# P58A DnaJ protein P58IPK homolog A in Oryza sativa

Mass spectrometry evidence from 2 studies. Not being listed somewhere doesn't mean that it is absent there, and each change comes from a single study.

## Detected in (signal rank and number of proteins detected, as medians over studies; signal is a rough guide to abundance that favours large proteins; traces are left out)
* seed | no. 1800 of 6000 (1 study)
* leaf | no. 3600 of 7000 (2 studies, 1900 to 5200)

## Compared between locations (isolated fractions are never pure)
* seed vs leaf [Oryza sativa]: 4.5x higher (n=3)